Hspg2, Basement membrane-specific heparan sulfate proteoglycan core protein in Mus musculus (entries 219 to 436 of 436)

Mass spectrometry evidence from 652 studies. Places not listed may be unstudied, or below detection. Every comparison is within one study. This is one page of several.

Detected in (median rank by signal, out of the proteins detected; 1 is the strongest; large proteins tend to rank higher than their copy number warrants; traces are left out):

pelvis: #4000 of 6100 (1 study)
Hepa 1-6 cells: #4500 of 7800 (1 study)
BV-2 cells: #4800 of 8100 (1 study)
splenic red pulp macrophages: #4400 of 6400 (1 study)
round spermatids: #4700 of 7000 (1 study)
intestinal epithelial cells: #4900 of 7300 (1 study)

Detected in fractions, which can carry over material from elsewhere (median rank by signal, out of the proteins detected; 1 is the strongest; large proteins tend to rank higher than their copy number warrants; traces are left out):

dermal microvascular endothelial cells, extracellular vesicles: #2 of 3300 (1 study)
pancreatic ductal adenocarcinoma cells, integrin adhesion complexes: #2 of 420 (1 study)
C2C12 myotubes, culture medium: #4 of 1200 (1 study)
MC3T3-E1 osteoblasts, extracellular vesicles: #3 of 650 (1 study)
4T1 cells, microvesicles: #3 of 460 (1 study)
SCLC cells, extracellular vesicles: #7 of 2300 (1 study)
C2C12 cells, extracellular vesicles: #4 of 540 (1 study)
liver, extracellular matrix: #11 of 2800 (1 study)
reprogrammed hepatocytes, culture medium: #9 of 1700 (1 study)
liver, decellularized extracellular matrix: #3 of 87 (1 study)
Matrigel, extracellular matrix: #8 of 460 (1 study)
placenta, extracellular vesicles: #17 of 1200 (1 study)
urinary bladder, integral membranes: #24 of 1800 (1 study)
heart, decellularized extracellular matrix: #29 of 2600 (1 study)
embryonic fibroblasts, culture medium: #28 of 2300 (2 studies, 7 to 49)
B16-F1R2 cells, extracellular vesicles: #23 of 1500 (1 study)
kidney, decellularized extracellular matrix: #7 of 110 (1 study)
4T1 cells, extracellular vesicles: #23 of 1100 (1 study)
prostate dorsolateral lobe, extracellular matrix: #26 of 1200 (1 study)
9091 pancreatic cancer cells, culture medium: #40 of 2700 (1 study)
mouse embryonic fibroblasts, extracellular vesicles: #15 of 380 (1 study)
pancreatic cancer cell lines, culture medium: #20 of 650 (1 study)
lens, cytoskeleton: #12 of 200 (1 study)
8661 pancreatic cancer cells, culture medium: #47 of 2600 (1 study)
lung, integral membranes: #45 of 2200 (1 study)
B16-F10 cells, extracellular vesicles: #38 of 1500 (1 study)
heart left ventricle, soluble fraction: #66 of 3800 (1 study)
B16-F1 cells, extracellular vesicles: #41 of 1500 (1 study)
pancreas, soluble fraction: #69 of 4000 (1 study)
pancreas, extracellular matrix-enriched fraction: #39 of 1200 (1 study)
dermal fibroblasts, extracellular matrix: #16 of 180 (2 studies, 8 to 24)
Melan-a cells, culture medium: #36 of 850 (1 study)
3T3-J2 fibroblasts, culture medium: #41 of 1100 (1 study)
pancreas, extracellular matrix: #19 of 200 (1 study)
triceps brachii muscle, myofibrillar fraction: #33 of 460 (1 study)
spinal cord, insoluble fraction: #97 of 3800 (1 study)
adipocytes, extracellular vesicles: #68 of 1800 (1 study)
fibroblasts, culture medium: #72 of 1900 (2 studies, 29 to 110)
lung, nuclear extract: #150 of 7400 (1 study)
Tm1 cells, culture medium: #52 of 940 (1 study)
brain endothelial cells, culture medium: #77 of 2000 (1 study)
astrocytes, culture medium: #100 of 3400 (1 study)
prostate organoids, culture medium: #33 of 310 (1 study)
dermal fibroblasts, culture medium: #46 of 510 (3 studies, 7 to 71)
pancreatic cancer cells, culture medium: #110 of 2800 (1 study)
epiblast stem cells, chromatin: #130 of 4000 (1 study)
TKE2 cells, extracellular vesicles: #74 of 1200 (1 study)
MC3T3-E1 cells, matrix vesicles: #91 of 1600 (1 study)
tail tendon, soluble fraction: #120 of 2600 (1 study)
early differentiated embryonic stem cells, chromatin: #160 of 4200 (1 study)
embryonic stem cells, mitotic chromosomes: #160 of 3100 (1 study)
spleen, integral membranes: #140 of 2200 (1 study)
iKras PDAC cells, RNA-bound proteins (OOPS interface): #140 of 2200 (1 study)
67NR cells, extracellular vesicles: #73 of 510 (1 study)
pancreatic stellate cells, culture medium: #56 of 260 (1 study)
AML12 cells, extracellular vesicles: #56 of 240 (1 study)
lung, insoluble fraction: #160 of 2000 (1 study)
skeletal muscle, insoluble fraction: #160 of 1800 (1 study)
tail tendon, high salt/SDS extract: #130 of 1100 (1 study)
cancer-associated fibroblasts, culture medium: #230 of 3400 (1 study)
embryonic fibroblasts, cell surface: #96 of 570 (1 study)
HEp3 xenograft tumor, extracellular matrix (Homo sapiens with Mus musculus): #55 of 180 (1 study)
gonadal white adipocytes, culture medium: #340 of 6900 (1 study)
K7M2 cells, extracellular vesicles: #120 of 700 (1 study)
bone marrow neutrophils, neutrophil extracellular traps (Mus musculus with SFTS virus): #300 of 4200 (1 study)
kidney, nuclear extract: #410 of 7200 (1 study)
Melan-A cells, extracellular vesicles: #140 of 830 (1 study)
heart, membranes: #310 of 3800 (2 studies, 57 to 560)
cultured cancer cell lines, extracellular vesicles: #190 of 1400 (1 study)
embryonic fibroblasts, chromatin gradient fraction 2: #240 of 1900 (1 study)
skeletal muscle, myofibrillar fraction: #180 of 1100 (1 study)
skeletal muscle, integral membranes: #190 of 1100 (1 study)
small intestine, extracellular vesicles: #200 of 900 (1 study)
heart, mitochondria: #300 of 2000 (3 studies, 290 to 690)
lung, extracellular vesicles: #360 of 2600 (1 study)
cerebral cortex, synaptoneurosomes: #650 of 8600 (1 study)
kidney, integral membranes: #300 of 1700 (1 study)
heart, integral membranes: #240 of 1100 (1 study)
brown adipocytes, mitochondria: #430 of 3200 (1 study)
brain endothelial cells, extracellular vesicles: #560 of 4900 (1 study)
embryonic fibroblasts, membranes: #480 of 3700 (1 study)
lung, soluble fraction: #350 of 1900 (1 study)
embryonic stem cells, cell surface: #270 of 1000 (1 study)
embryonic stem cells, nucleus: #570 of 4200 (1 study)
cortical cultures, culture medium: #460 of 2500 (1 study)
liver, nuclear extract: #790 of 6500 (1 study)
stem cells, chromatin: #710 of 4600 (1 study)
gastrocnemius muscle, soluble fraction: #720 of 4300 (1 study)
brain and spinal cord, myelin: #900 of 4400 (1 study)
primary myoblasts, cytoplasm: #870 of 3800 (1 study)
embryonic stem cells, nuclear extract: #790 of 2700 (1 study)
embryonic stem cells, chromatin: #910 of 3400 (2 studies, 910 to 920)
C2C12 cells, cytoplasm: #1900 of 6900 (1 study)
bone marrow, membranes: #2600 of 8900 (1 study)

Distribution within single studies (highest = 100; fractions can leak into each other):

kidney 100, liver 26, brain 19
intestinal smooth muscle 100, intestinal crypt (Paneth cell-enriched) 37, intestinal villus 17
lung 100
cultured microglia 100, BV-2 cells 45
kidney 100, liver 51, brain 29
lung 100, heart 93, gonadal adipose tissue 82, subcutaneous white adipose tissue 67, down to bone marrow 5
sciatic nerve 100, dorsal root ganglion 54, paw skin 10, dorsal spinal cord 7
fractions of neural stem cells: nucleus 100, cytosol 67, whole 47
fractions of 4T1 cells: small extracellular vesicles 100, large extracellular vesicles 46, motile vesicles 36, 2800 g pellet 7, down to blebbisomes 5

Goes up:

low-quality vs standard-quality feeder layer, medium at 6 h, in conditioned medium of lethally irradiated mouse 3T3-J2 fibroblast feeder cells: 3× (n=3)
low-quality vs standard-quality feeder layer, medium at 16 h, in conditioned medium of lethally irradiated mouse 3T3-J2 fibroblast feeder cells: 4× (n=3)
obese vs lean mice, ultracentrifugation-isolated AdEVs, in adipocyte-derived extracellular vesicles from epididymal white adipose tissue of male C57BL/6J mice, isolated by ultracentrifugation: 1.5× (n=4)
blastocyst vs full-grown oocyte, in blastocysts from C57BL/6J female x PWK/PhJ male mice, cultured in vitro from 8-cell embryos vs full-grown oocytes of C57BL/6J female mice: quantified only in Blastocyst (n=2)
mTOR inhibitor (5 days) vs normal E4.5, in single pre-implantation mouse embryos: 2.1× (n=4)
Stab1 knockout vs Stab1 wild type, both on ApoE knockout background, in blood plasma of ApoE knockout mice: 3.1× (n=5)
Compound 27 Elovl1 inhibitor (5 days) vs vehicle, in cytoplasmic fraction of bone marrow cells from INR leukemic mice co-cultured with bone marrow endothelial cells: 2.3× (n=3)
Compound 27 Elovl1 inhibitor (7 days) vs vehicle, in membrane fraction of bone marrow cells from INR leukemic mice co-cultured with bone marrow endothelial cells: 1.9× (n=3)
Zbed6 knockout vs wild type, in C2C12 mouse myoblast cells: 1.8×
Acly shRNA knockdown vs control, in mouse C3H10T1/2 cells: 2.1× (n=3)
A30P alpha-synuclein transgenic vs wild type, at 18 months of age, in cerebrospinal fluid of mice: 2× (n=6)
18 months vs 3 months of age, A30P transgenic, in cerebrospinal fluid of mice: 1.7× (n=6)
neonatal vs normal-hearing adult, in cochleae of male BALB/c mice vs cochleae of adult male BALB/c mice: 3.6× (n=3)
treated vs untreated, in distal colon of mice: 2.3× (n=8)
CYLD-deficient vs wild-type, day 3 of reprogramming, in mouse embryonic fibroblasts and early iPSC colonies during reprogramming with Yamanaka factors: 5.4× (n=3)
CYLD-deficient vs wild-type, day 4 of reprogramming, in mouse embryonic fibroblasts and early iPSC colonies during reprogramming with Yamanaka factors: 3.8× (n=3)
day 3 vs day 0 of reprogramming, CYLD-deficient, in mouse embryonic fibroblasts and early iPSC colonies during reprogramming with Yamanaka factors: 1.8× (n=3)
CLPP siRNA vs non-targeting control siRNA, in mouse embryonic fibroblasts: 1.5× (n=4)
CLPP siRNA vs control, both treated with 1.5 mM IMT for 48 h, in mouse embryonic fibroblasts: 1.6× (n=4)
heterozygous Chchd10 mutant knock-in vs wild type, in heart tissue of mice: 1.4× (n=4)
unilateral ureteral obstruction vs sham operation, in kidney of adult mice: 1.9× (n=5)
Pkd1nl/nl vs wild type, in extracted fraction of kidneys from mice: 6.8× (n=4)
K6W-Ub transgenic vs wild type, at postnatal day 1, in whole lenses of postnatal day 1 C57BL/6J mice: 1.3× (n=3)
postnatal day 30 vs postnatal day 1, wild type, in whole lenses of postnatal day 30 C57BL/6J mice vs whole lenses of postnatal day 1 C57BL/6J mice: 1.4× (n=3)
DEN-induced tumor vs saline-treated liver, in mitochondria isolated from liver of adult C3H/HeJ mice: 3.4× (n=8)
DEN-induced tumor vs nontumor tissue of DEN-treated mice, in mitochondria isolated from liver of adult C3H/HeJ mice: 2.1× (n=9)
MYC-driven hepatocellular carcinoma (MYC on) vs normal liver (MYC off), in liver of LAP-tTA/tetO-MYC mice: 6.5× (n=9)
Western diet with sugar water vs low-fat control diet, in liver of adult male B6129SF1/J mice: 4.2× (n=10)
high-fat diet vs regular chow diet, 6 months, in liver of Ldlr-deficient mice: 3.7× (n=6)
Bothrops jararaca venom (3 h) vs saline, in lung of mice: 1.6× (n=6)
tirapazamine-resistant subline (kept in 5 µM tirapazamine) vs parental line, in mouse MH22a hepatoma cells: 1.5× (n=3)
ERK inhibitor (24 h) vs DMSO, in primary myoblasts isolated from mouse gastrocnemius muscle and expanded in culture: 2.2× (n=3)
Mfn2 knockout vs control, at 8 weeks, in YFP-high sorted Purkinje neurons of mice: 1.7× (n=3)
rd10 retinal degeneration vs wild type, in retinas of young adult C57BL/6J mice raised in the dark until P28 then in cyclic light: 16× (n=6)
round spermatids vs late diplotene spermatocytes, in sorted male germ cells from mouse testis: 5.8× (n=3)
homozygous R349P desmin knock-in vs wild type, type I fibers, in laser-microdissected type I fibers of soleus and tibialis anterior muscle from mice: 1.6× (n=3)
zygotene vs leptotene spermatocytes, in sorted male germ cells from mouse testis: 2.2× (n=3)
human aromatase overexpression (AROM+) vs wild type, in testis of 11-month-old male mice: 9.2× (n=3)
NHWD870 (4 mg/kg, 3 weeks) vs untreated, in testis of six-week-old male C57 mice: 1.4× (n=3)
proximal tubule megalin deletion vs Cre-negative control, before cardiac arrest and CPR, in 24 h urine collections from adult LRP2(fl/fl);apoE-Cre mice: 5.6× (n=2)
2 weeks of hormone pellet vs before treatment, in urine of mice: 2.2× (n=8)

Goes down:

trametinib plus nintedanib (3 days) vs untreated, in secreted proteins in concentrated culture supernatant of mouse 9091 pancreatic cancer cells: 3.5× (n=3)
trametinib plus nintedanib (7 days) vs untreated, in secreted proteins in concentrated culture supernatant of mouse 9091 pancreatic cancer cells: 3.1× (n=3)
day 17 vs day 11, in amniotic fluid of mouse fetuses: 2.4× (n=3)
5 days after Trypanosoma brucei brucei infection vs before infection, in haptoglobin-knockout mice, in blood plasma of haptoglobin-knockout mice: 3.6× (n=4)
12 days after Trypanosoma brucei brucei infection vs before infection, in haptoglobin-knockout mice, in blood plasma of haptoglobin-knockout mice: 2.9× (n=3)
DSS colitis day 80 vs healthy, in decellularized extracellular matrix of colon from mice: 2× (n=5)
200 nM halofuginone (5 h) vs untreated, in eIF2α S/S cells, in mouse embryonic fibroblasts with wild-type eIF2α (S/S): 1.3× (n=2)
200 nM halofuginone (5 h) vs untreated, in eIF2α A/A cells, in mouse embryonic fibroblasts with non-phosphorylatable eIF2α (S51A, A/A): 1.5× (n=2)
Lonp1 siRNA knockdown (48 h) vs non-targeting siRNA, in immortalized mouse embryonic fibroblasts: 1.7× (n=3)
Clpp knockout plus Lonp1 knockdown vs control, in immortalized mouse embryonic fibroblasts: 1.6× (n=3)
Lonp1 siRNA knockdown vs non-targeting siRNA, both in Clpp knockout cells, in immortalized mouse embryonic fibroblasts: 1.6× (n=3)
XO vs XX wild type, in female 1.8 XX mouse embryonic stem cells: 1.8× (n=6)
8 weeks high-fat diet vs 8 weeks regular chow, in epididymal visceral white adipose tissue of mice: 2.2× (n=5)
4 weeks high-fat diet then 4 weeks chow vs 8 weeks regular chow, in epididymal visceral white adipose tissue of mice: 2.7× (n=5)
48 h vs 0 h, in mouse embryonic stem cell-derived gastruloids: 9.8× (n=3)
72 h vs 0 h, in mouse embryonic stem cell-derived gastruloids: 5.7× (n=3)
96 h vs 0 h, in mouse embryonic stem cell-derived gastruloids: 2.1× (n=3)
120 h vs 0 h, in mouse embryonic stem cell-derived gastruloids: 2.8× (n=3)
medium from Atg7 knockout adipocytes vs medium from wild type adipocytes, both on high-fat diet, in medium conditioned for 24 h by gonadal white adipose tissue adipocytes from high-fat-diet-fed mice: 2.9× (n=4)
Ssbp1 knockout vs control, in ultrapure mitochondria isolated from hearts of 17-week-old mice: 1.5× (n=5)
Lrpprc knockout vs control at 7 weeks of age, in Percoll-purified mitochondria from hearts of mice: 3.7× (n=4)
Lrrc58 siRNA B vs scramble siRNA, in primary hepatocytes isolated from mouse liver, cultured: 1.4× (n=5)
wild-type Citrobacter rodentium infection vs uninfected, in intestinal epithelial cells isolated from the colon of mice: 1.7× (n=2)
4 weeks vs 1 week of age, in kidney of C57BL/6J mice: 2.6× (n=10)
ethanol vs untreated, in wild-type cells, in mouse kidney medullary (KM) cells: 26× (n=3)
450 mOsm/l medium vs 350 mOsm/l control, both at 37 °C, in quiescent primary lung fibroblasts from mice, grown to confluence in culture: 1.4× (n=2)
E15.5 vs E14, in neocortex lysate of CD-1 mice: 14× (n=3)
Mettl9 knockout vs wild type, in neural stem cells differentiated in culture from mouse E14 embryonic stem cells: 1.8× (n=3)
valinomycin vs vehicle, in mouse NIH-3T3 fibroblasts: 1.8× (n=3)
BB94 vs DMSO, in conditioned medium of cultured pancreatic cancer cells derived from KPCP mouse tumors: 2.6× (n=3)
24 h 2D culture of primary hepatocytes vs whole liver, in primary hepatocytes isolated from liver of adult male C57BL/6NTac mice and 2D-cultured vs liver of adult male C57BL/6NTac mice: quantified only in Liver (n=8)

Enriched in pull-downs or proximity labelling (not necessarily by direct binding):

photosensitizer compound 2 vs control compound, in cerebellum homogenates of 5-week-old mice: 15× (n=3)
light irradiation (100 mA) vs no light, in biotin-labeled proteins enriched from mouse cerebellum after in vivo photo-proximity labeling with GRID2 nanobody Nb381-DBF and labeling reagent 3 (Hyd-PEG4-dBt): 2.7× (n=2)
AMPK-alpha pull-down vs normal IgG pull-down, after sham injury, in immunoprecipitates from lysed sciatic dorsal root ganglia of adult mice: 2.4× (n=2)
anti-GR pull-down vs IgG pull-down, in wild-type cells, in anti-GR ChIP pull-downs from mouse embryonic fibroblasts: 6.2× (n=3)
BirA*-GIT1 proximity labelling vs BirA* alone, in streptavidin pull-downs of biotinylated proteins from mouse im-PSC-C2 pancreatic fibroblasts: 4.6× (n=3)
BirA*-PINCH proximity labelling vs BirA* control, in streptavidin pull-downs of biotinylated proteins from mouse im-PSC-C2 pancreatic fibroblasts: 2× (n=3)
BirA*-TRIP6 proximity labelling vs BirA* alone, in streptavidin pull-downs of biotinylated proteins from mouse im-PSC-C2 pancreatic fibroblasts: 4.9× (n=3)
GR ChIP vs IgG ChIP, low-fat diet, in anti-GR chromatin pull-downs from liver of mice on a low-fat diet vs anti-IgG chromatin pull-downs from liver of mice on a low-fat diet: 3× (n=3)
ECM enrichment vs non-enriched lysate, in lung tissue of mice: 2.4× (n=6, technical repeats)
3XFLAG-YAP pull-down vs 3XFLAG-Ruby pull-down, in anti-FLAG pull-downs from conditionally immortalized mouse podocytes (hsMPs) expressing 3XFLAG-tagged protein: 280× (n=5)
R4 peptide pull-down vs N4 control peptide pull-down, in pull-downs with biotinylated peptides from sciatic nerve axoplasm of mice: quantified only in R4 peptide (n=3)

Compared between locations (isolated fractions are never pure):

big EVs vs small EVs, in Mus musculus 4T1 cells: quantified only in small EVs (n=3)
MoVes vs small EVs, in extracellular vesicles from mouse 4T1 breast cancer cells: 2.5× lower (n=3)
brain capillary fraction vs whole brain lysate, in Mus musculus: 35× higher (n=4)
cerebellum vs frontal cortex, in Mus musculus: 1.6× higher (n=8)
GFP-positive interneurons vs GFP-negative cells, both from sham mice, in Mus musculus: 5.4× higher (n=6)
GFP-positive interneurons vs GFP-negative cells, both sham, in Mus musculus: 1.8× higher (n=6)
dorsal spinal cord vs dorsal root ganglia, in Mus musculus: 7.2× lower (n=6)
crypt region (Paneth cell-enriched) vs villi, in laser-capture microdissected regions of mouse small intestine: 2× higher (n=3)
crypt region (Paneth cell-enriched) vs smooth muscle, in laser-capture microdissected regions of mouse small intestine: 2.6× lower (n=3)
kidney vs brain, in Mus musculus: 5.3× higher (n=2)
kidney vs brain, in Mus musculus: 3.4× higher (n=2)
kidney vs liver, ZT4, in Mus musculus nuclear extract: 2.1× higher (n=3)
kidney vs liver, ZT7, in Mus musculus nuclear extract: 3.9× higher (n=3)
liver vs kidney, in Mus musculus: 1.8× lower (n=4)
liver vs brain, in Mus musculus: 1.4× higher (n=2)
liver vs brain, in Mus musculus: 1.8× higher (n=2)
lung vs kidney, in Mus musculus: quantified only in lung (n=3)
lung vs liver, in Mus musculus membranes: 40× higher (n=3)
lung vs liver, ZT7, in Mus musculus nuclear extract: 2.7× higher (n=3)
lung vs liver, ZT10, in Mus musculus nuclear extract: 11× higher (n=3)
nucleus vs whole cell input, in mouse neural stem cells: 2.1× higher (n=4)
podocytes vs endothelial cells, in Mus musculus: 1.7× lower (n=5)
epithelial cell-enriched fraction vs whole jejunum tissue, in Mus musculus: 3.4× lower (n=9)
telencephalon vs cerebellum, in Mus musculus: 1.4× lower (n=4)

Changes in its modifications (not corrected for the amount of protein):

S2044 O-GalNAc glycosylation (Q05793): Galnt3 knockout vs wild type, in submandibular gland of six-month-old male mice: 1.5× higher (n=2)
S321 O-GalNAc glycosylation (Q05793): Galnt3 knockout vs wild type, in submandibular gland of six-month-old male mice: 1.9× higher (n=2)